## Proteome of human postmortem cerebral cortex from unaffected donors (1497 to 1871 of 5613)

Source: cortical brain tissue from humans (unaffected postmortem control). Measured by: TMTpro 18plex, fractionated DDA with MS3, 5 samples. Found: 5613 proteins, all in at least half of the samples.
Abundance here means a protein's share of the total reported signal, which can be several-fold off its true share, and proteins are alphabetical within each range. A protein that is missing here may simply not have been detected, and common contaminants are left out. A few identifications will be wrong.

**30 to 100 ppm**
symbol	protein name
ABCE1	ATP-binding cassette sub-family E member 1
ABI1	Abl interactor 1
ACAD8	Isobutyryl-CoA dehydrogenase, mitochondrial
ACP1	Low molecular weight phosphotyrosine protein phosphatase
ACSS1	Acetyl-coenzyme A synthetase 2-like, mitochondrial
ACTR1B	Beta-centractin
ADAR	Double-stranded RNA-specific adenosine deaminase
ADCY2	Adenylate cyclase type 2
ADGRL1	Adhesion G protein-coupled receptor L1
ADGRL3	Adhesion G protein-coupled receptor L3
ADSS2	Adenylosuccinate synthetase isozyme 2
AGFG1	Arf-GAP domain and FG repeat-containing protein 1
AGPAT3	1-acyl-sn-glycerol-3-phosphate acyltransferase gamma
AHSG	Alpha-2-HS-glycoprotein
AIMP1	Aminoacyl tRNA synthase complex-interacting multifunctional protein 1
AJM1	Apical junction component 1 homolog
ALDH1B1	Aldehyde dehydrogenase X, mitochondrial
AMER2	APC membrane recruitment protein 2
AMPD2	AMP deaminase 2
ANK1	Ankyrin-1
ANKFY1	Rabankyrin-5
ANKMY2	Ankyrin repeat and MYND domain-containing protein 2
AP3M2	AP-3 complex subunit mu-2
API5	Apoptosis inhibitor 5
ARHGAP21	Rho GTPase-activating protein 21
ARHGAP26	Rho GTPase-activating protein 26
ARHGAP32	Rho GTPase-activating protein 32
ARHGDIB	Rho GDP-dissociation inhibitor 2
ARL3	ADP-ribosylation factor-like protein 3
ARPC5	Actin-related protein 2/3 complex subunit 5
ASS1	Argininosuccinate synthase
ATG7	Ubiquitin-like modifier-activating enzyme ATG7
ATP1B3	Sodium/potassium-transporting ATPase subunit beta-3
ATP5F1D	ATP synthase F(1) complex subunit delta, mitochondrial
AVL9	Late secretory pathway protein AVL9 homolog
BCR	Breakpoint cluster region protein
BPHL	Serine hydrolase BPHL
BPNT1	3'(2'),5'-bisphosphate nucleotidase 1
BRSK1	Serine/threonine-protein kinase BRSK1
BTF3L4	Transcription factor BTF3 homolog 4
CA4	Carbonic anhydrase 4
CAB39L	Calcium-binding protein 39-like
CADM4	Cell adhesion molecule 4
CAMKK1	Calcium/calmodulin-dependent protein kinase kinase 1
CAPNS1	Calpain small subunit 1
CCDC88A	Girdin
CD44	CD44 antigen
CDC42BPA	Serine/threonine-protein kinase MRCK alpha
CDS2	Phosphatidate cytidylyltransferase 2
CELF2	CUGBP Elav-like family member 2
CFH	Complement factor H
CHGA	Chromogranin-A
CHMP1B	Charged multivesicular body protein 1b
CHMP3	Charged multivesicular body protein 3
CISD2	CDGSH iron-sulfur domain-containing protein 2
CKMT2	Creatine kinase S-type, mitochondrial
CLASP1	CLIP-associating protein 1
CMBL	Carboxymethylenebutenolidase homolog
COL12A1	Collagen alpha-1(XII) chain
COL6A2	Collagen alpha-2(VI) chain
COPB2	Coatomer subunit beta'
COPG1	Coatomer subunit gamma-1
COPS5	COP9 signalosome complex subunit 5
CPLX3	Complexin-3
CPNE3	Copine-3
CPT2	Carnitine O-palmitoyltransferase 2, mitochondrial
CRK	Adapter molecule crk
CUL1	Cullin-1
CYB5B	Cytochrome b5 type B
CYLD	Ubiquitin carboxyl-terminal hydrolase CYLD
CZIB	CXXC motif containing zinc binding protein
DAAM1	Disheveled-associated activator of morphogenesis 1
DCUN1D1	DCN1-like protein 1
DCXR	L-xylulose reductase
DDX17	Probable ATP-dependent RNA helicase DDX17
DDX19A	ATP-dependent RNA helicase DDX19A
DGKZ	Diacylglycerol kinase zeta
DNAJA3	DnaJ homolog subfamily A member 3, mitochondrial
DNAJB4	DnaJ homolog subfamily B member 4
DNAJC19	Mitochondrial import inner membrane translocase subunit TIM14
DNM2	Dynamin-2
DOC2A	Double C2-like domain-containing protein alpha
DTD1	D-aminoacyl-tRNA deacylase 1
EHBP1	EH domain-binding protein 1
EHD1	EH domain-containing protein 1
EHD2	EH domain-containing protein 2
EIF1AX/EIF1AY	Eukaryotic translation initiation factor 1A, X-chromosomal
EIF2S1	Eukaryotic translation initiation factor 2 subunit 1
EIF3C/EIF3CL	Eukaryotic translation initiation factor 3 subunit C
EIF3L	Eukaryotic translation initiation factor 3 subunit L
EIF4A1	Eukaryotic initiation factor 4A-I
ENDOD1	Endonuclease domain-containing 1 protein
ESYT2	Extended synaptotagmin-2
ETF1	Eukaryotic peptide chain release factor subunit 1
EVPL	Envoplakin
EXOC3	Exocyst complex component 3
EXOC6B	Exocyst complex component 6B
EXOC7	Exocyst complex component 7
FAHD2A	Oxaloacetate tautomerase FAHD2A, mitochondrial
FAM120A	Constitutive coactivator of PPAR-gamma-like protein 1
FAM162A	Protein FAM162A
FBXO41	F-box only protein 41
FDXR	NADPH:adrenodoxin oxidoreductase, mitochondrial
FKBP8	Peptidyl-prolyl cis-trans isomerase FKBP8
FLNB	Filamin-B
FMN2	Formin-2
FSD1	Fibronectin type III and SPRY domain-containing protein 1
FUBP1	Far upstream element-binding protein 1
GABARAPL1	Gamma-aminobutyric acid receptor-associated protein-like 1
GABRB1	Gamma-aminobutyric acid receptor subunit beta-1
GABRB2	Gamma-aminobutyric acid receptor subunit beta-2
GAK	Cyclin-G-associated kinase
GART	Trifunctional purine biosynthetic protein adenosine-3
GATM	Glycine amidinotransferase, mitochondrial
GCLC	Glutamate--cysteine ligase catalytic subunit
GDPD1	Lysophospholipase D GDPD1
GK/GK3	Glycerol kinase
GLRX3	Glutaredoxin-3
GLRX5	Glutaredoxin-related protein 5, mitochondrial
GLTP	Glycolipid transfer protein
GMPR2	GMP reductase 2
GNA11	Guanine nucleotide-binding protein subunit alpha-11
GNB4	Guanine nucleotide-binding protein subunit beta-4
GPX1	Glutathione peroxidase 1
GRK2	Beta-adrenergic receptor kinase 1
GRM5	Metabotropic glutamate receptor 5
GRPEL1	GrpE protein homolog 1, mitochondrial
GUK1	Guanylate kinase
GYS1	Glycogen [starch] synthase, muscle
H1-2	Histone H1.2
H2AC14/H2AC12/H2AC6/…	Histone H2A type 1-J
HARS1	Histidine--tRNA ligase, cytoplasmic
HDGFL3	Hepatoma-derived growth factor-related protein 3
HERC4	Probable E3 ubiquitin-protein ligase HERC4
HINT3	Adenosine 5'-monophosphoramidase HINT3
HMGN2	Non-histone chromosomal protein HMG-17
HSBP1	Heat shock factor-binding protein 1
IGHA1	Immunoglobulin heavy constant alpha 1
IGHG2	Immunoglobulin heavy constant gamma 2
IGLC2/IGLC3	Immunoglobulin lambda constant 2
IGLL5/IGLC1	Immunoglobulin lambda-like polypeptide 5
INF2	Inverted formin-2
INPP4A	Inositol polyphosphate-4-phosphatase type I A
INPP5A	Inositol polyphosphate-5-phosphatase A
IPO7	Importin-7
IQGAP1	Ras GTPase-activating-like protein IQGAP1
IRGQ	Immunity-related GTPase family Q protein
ISCU	Iron-sulfur cluster assembly enzyme ISCU
ITPKA	Inositol-trisphosphate 3-kinase A
JPT1	Jupiter microtubule associated homolog 1
KGD4	Alpha-ketoglutarate dehydrogenase component 4
KLC2	Kinesin light chain 2
KPNA3	Importin subunit alpha-4
KPNA6	Importin subunit alpha-7
KYAT3	Kynurenine--oxoglutarate transaminase 3
LAMP1	Lysosome-associated membrane glycoprotein 1
LGALSL	Galectin-related protein
LIMCH1	LIM and calponin homology domains-containing protein 1
LIN7A	Protein lin-7 homolog A
LINGO1	Leucine-rich repeat and immunoglobulin-like domain-containing nogo receptor-interacting protein 1
LLGL1	Lethal(2) giant larvae protein homolog 1
LMBRD2	G-protein coupled receptor-associated protein LMBRD2
LMNB1	Lamin-B1
LRPAP1	Alpha-2-macroglobulin receptor-associated protein
LRRC40	Leucine-rich repeat-containing protein 40
LRRC59	Leucine-rich repeat-containing protein 59
LYPLAL1	Lysophospholipase-like protein 1
MAGI1	Membrane-associated guanylate kinase, WW and PDZ domain-containing protein 1
MAGI2	Membrane-associated guanylate kinase, WW and PDZ domain-containing protein 2
MAP7D2	MAP7 domain-containing protein 2
MAPK8IP3	C-Jun-amino-terminal kinase-interacting protein 3
MARK1	Serine/threonine-protein kinase MARK1
MARK2	Serine/threonine-protein kinase MARK2
MCCC1	Methylcrotonoyl-CoA carboxylase subunit alpha, mitochondrial
MCTS1/MCTS2	Malignant T-cell-amplified sequence 1
MCU	Calcium uniporter protein, mitochondrial
MECP2	Methyl-CpG-binding protein 2
MICAL3	[F-actin]-monooxygenase MICAL3
MLEC	Malectin
MOBP	Myelin-associated oligodendrocyte basic protein
MPRIP	Myosin phosphatase Rho-interacting protein
MT-ATP8	ATP synthase F(0) complex subunit 8
MT3	Metallothionein-3
MTCH1	Mitochondrial carrier homolog 1
MTMR2	Phosphatidylinositol-3,5-bisphosphate 3-phosphatase MTMR2
MTX1	Metaxin-1
MTX2	Metaxin-2
MYEF2	Myelin expression factor 2
MYO1B	Unconventional myosin-Ib
MYO1C	Unconventional myosin-Ic
MYOF	Myoferlin
NAA15	N-alpha-acetyltransferase 15, NatA auxiliary subunit
NACA	Nascent polypeptide-associated complex subunit alpha, muscle-specific form
NCBP2AS2	Protein NCBP2AS2
NCOA7	Nuclear receptor coactivator 7
NDRG3	Protein NDRG3
NDUFA3	NADH dehydrogenase [ubiquinone] 1 alpha subcomplex subunit 3
NDUFB1	NADH dehydrogenase [ubiquinone] 1 beta subcomplex subunit 1
NDUFB8	NADH dehydrogenase [ubiquinone] 1 beta subcomplex subunit 8, mitochondrial
NEB	Nebulin
NECAB2	N-terminal EF-hand calcium-binding protein 2
NEDD4L	E3 ubiquitin-protein ligase NEDD4-like
NGEF	Ephexin-1
NIBAN1	Protein Niban 1
NLN	Neurolysin, mitochondrial
NMT1	Glycylpeptide N-tetradecanoyltransferase 1
NOMO1	BOS complex subunit NOMO1
NOVA2	RNA-binding protein Nova-2
NPLOC4	Nuclear protein localization protein 4 homolog
NPTXR	Neuronal pentraxin receptor
NRAS	GTPase NRas
NT5DC3	5'-nucleotidase domain-containing protein 3
NUCB1	Nucleobindin-1
NUCKS1	Nuclear ubiquitous casein and cyclin-dependent kinase substrate 1
NUDT21	Cleavage and polyadenylation specificity factor subunit 5
OCIAD1	OCIA domain-containing protein 1
OGN	Mimecan
OPALIN	Opalin
PABPC4	Polyadenylate-binding protein 4
PACSIN2	Protein kinase C and casein kinase substrate in neurons protein 2
PAFAH1B3	Platelet-activating factor acetylhydrolase IB subunit alpha1
PANK4	4'-phosphopantetheine phosphatase
PCP4	Calmodulin regulator protein PCP4
PDLIM5	PDZ and LIM domain protein 5
PFDN1	Prefoldin subunit 1
PGM2	Phosphopentomutase
PICALM	Phosphatidylinositol-binding clathrin assembly protein
PLAA	Phospholipase A-2-activating protein
PLCG1	1-phosphatidylinositol 4,5-bisphosphate phosphodiesterase gamma-1
PLCL1	Inactive phospholipase C-like protein 1
PLCL2	Inactive phospholipase C-like protein 2
PLIN3	Perilipin-3
PLPP3	Phospholipid phosphatase 3
PMPCA	Mitochondrial-processing peptidase subunit alpha
PMPCB	Mitochondrial-processing peptidase subunit beta
PNPT1	Polyribonucleotide nucleotidyltransferase 1, mitochondrial
PPA2	Inorganic pyrophosphatase 2, mitochondrial
PPID	Peptidyl-prolyl cis-trans isomerase D
PPM1A	Protein phosphatase 1A
PPP1CA	Serine/threonine-protein phosphatase PP1-alpha catalytic subunit
PPP1R2/PPP1R2B	Protein phosphatase inhibitor 2
PPP1R9A	Neurabin-1
PPP2R5E	Serine/threonine-protein phosphatase 2A 56 kDa regulatory subunit epsilon isoform
PPT1	Palmitoyl-protein thioesterase 1
PRELP	Prolargin
PRKRA	Interferon-inducible double-stranded RNA-dependent protein kinase activator A
PRMT1	Protein arginine N-methyltransferase 1
PRNP	Major prion protein
PRPF19	Pre-mRNA-processing factor 19
PRPF8	Pre-mRNA-processing-splicing factor 8
PRPSAP2	Phosphoribosyl pyrophosphate synthase-associated protein 2
PRRT3	Proline-rich transmembrane protein 3
PSMB2	Proteasome subunit beta type-2
PSMB7	Proteasome subunit beta type-7
PSMC4	26S proteasome regulatory subunit 6B
PSMD4	26S proteasome non-ATPase regulatory subunit 4
PSMD8	26S proteasome non-ATPase regulatory subunit 8
PSME1	Proteasome activator complex subunit 1
PSPC1	Paraspeckle component 1
PTGDS	Prostaglandin-H2 D-isomerase
PTK2B	Protein-tyrosine kinase 2-beta
PTMA	Prothymosin alpha
PTPRS	Receptor-type tyrosine-protein phosphatase S
PURB	Transcriptional regulator protein Pur-beta
QARS1	Glutamine--tRNA ligase
RAB11FIP5	Rab11 family-interacting protein 5
RAB5B	Ras-related protein Rab-5B
RAB8B	Ras-related protein Rab-8B
RABL6	Rab-like protein 6
RALY	RNA-binding protein Raly
RANGAP1	Ran GTPase-activating protein 1
RAP1GAP2	Rap1 GTPase-activating protein 2
RAP2B	Ras-related protein Rap-2b
RASAL1	RasGAP-activating-like protein 1
RCN1	Reticulocalbin-1
RDH11	Retinol dehydrogenase 11
RELCH	RAB11-binding protein RELCH
RGS6	Regulator of G-protein signaling 6
RNPEP	Aminopeptidase B
RO60	RNA-binding protein RO60
RPL18A	Large ribosomal subunit protein eL20
RPL23	Large ribosomal subunit protein uL14
RPL29	Large ribosomal subunit protein eL29
RPL30	Large ribosomal subunit protein eL30
RPL34	Large ribosomal subunit protein eL34
RPL35A	Large ribosomal subunit protein eL33
RPL9	Large ribosomal subunit protein uL6
RPS15	Small ribosomal subunit protein uS19
RPS16	Small ribosomal subunit protein uS9
RPS23	Small ribosomal subunit protein uS12
RPS25	Small ribosomal subunit protein eS25
RPS7	Small ribosomal subunit protein eS7
RPS8	Small ribosomal subunit protein eS8
RRBP1	Ribosome-binding protein 1
RTCA	RNA 3'-terminal phosphate cyclase
RUVBL1	RuvB-like 1
RUVBL2	RuvB-like 2
SACS	Sacsin
SCAMP1	Secretory carrier-associated membrane protein 1
SCN2B	Sodium channel regulatory subunit beta-2
SEC23A	Protein transport protein Sec23A
SEMA4D	Semaphorin-4D
SERPINB6	Serpin B6
SF3B3	Splicing factor 3B subunit 3
SFXN5	Sideroflexin-5
SH3PXD2A	SH3 and PX domain-containing protein 2A
SHANK1	SH3 and multiple ankyrin repeat domains protein 1
SHMT2	Serine hydroxymethyltransferase, mitochondrial
SLC25A24	Mitochondrial adenyl nucleotide antiporter SLC25A24
SLC32A1	Vesicular inhibitory amino acid transporter
SLC6A1	Sodium- and chloride-dependent GABA transporter 1
SLC6A17	Sodium-dependent neutral amino acid transporter SLC6A17
SLIRP	SRA stem-loop-interacting RNA-binding protein, mitochondrial
SMAP1	Stromal membrane-associated protein 1
SMAP2	Stromal membrane-associated protein 2
SMS	Spermine synthase
SNRNP200	U5 small nuclear ribonucleoprotein 200 kDa helicase
SNRPD2	Small nuclear ribonucleoprotein Sm D2
SNRPN/SNRPB	Small nuclear ribonucleoprotein-associated protein N
SNX27	Sorting nexin-27
SNX4	Sorting nexin-4
SNX6	Sorting nexin-6
SORD	Sorbitol dehydrogenase
SORL1	Sortilin-related receptor
SORT1	Sortilin
SPART	Spartin
SRP14	Signal recognition particle 14 kDa protein
SRP72	Signal recognition particle subunit SRP72
SRSF1	Serine/arginine-rich splicing factor 1
SRSF3	Serine/arginine-rich splicing factor 3
SRSF4	Serine/arginine-rich splicing factor 4
STK39	STE20/SPS1-related proline-alanine-rich protein kinase
STOM	Stomatin
STOML2	Stomatin-like protein 2, mitochondrial
STRN	Striatin
STXBP5L	Syntaxin-binding protein 5-like
SUCLG2	Succinate--CoA ligase [GDP-forming] subunit beta, mitochondrial
SYT12	Synaptotagmin-12
TAF15	TATA-binding protein-associated factor 2N
TAGLN2	Transgelin-2
TBCD	Tubulin-specific chaperone D
TECR	Very-long-chain enoyl-CoA reductase
TGM2	Protein-glutamine gamma-glutamyltransferase 2
THOP1	Thimet oligopeptidase
TIMM10	Mitochondrial import inner membrane translocase subunit Tim10
TIMM44	Mitochondrial import inner membrane translocase subunit TIM44
TIMM9	Mitochondrial import inner membrane translocase subunit Tim9
TIMMDC1	Complex I assembly factor TIMMDC1, mitochondrial
TINAGL1	Tubulointerstitial nephritis antigen-like
TMEM30A	Cell cycle control protein 50A
TMX3	Protein disulfide-isomerase TMX3
TNS1	Tensin-1
TOMM40	Mitochondrial import receptor subunit TOM40 homolog
TRIM3	Tripartite motif-containing protein 3
TSG101	Tumor susceptibility gene 101 protein
TSN	Translin
TST	Thiosulfate sulfurtransferase
TTC1	Tetratricopeptide repeat protein 1
TUBA8	Tubulin alpha-8 chain
TXN2	Thioredoxin, mitochondrial
TXNDC17	Thioredoxin domain-containing protein 17
TXNDC5	Thioredoxin domain-containing protein 5
UBA5	Ubiquitin-like modifier-activating enzyme 5
UBAP2L	Ubiquitin-associated protein 2-like
UBE2K	Ubiquitin-conjugating enzyme E2 K
UFD1	Ubiquitin recognition factor in ER-associated degradation protein 1
UFL1	E3 UFM1-protein ligase 1
VAC14	Protein VAC14 homolog
VARS1	Valine--tRNA ligase
VAT1L	Synaptic vesicle membrane protein VAT-1 homolog-like
VCPIP1	Deubiquitinating protein VCPIP1
VPS26B	Vacuolar protein sorting-associated protein 26B
WNK1	Serine/threonine-protein kinase WNK1
WNK2	Serine/threonine-protein kinase WNK2
YKT6	Synaptobrevin homolog YKT6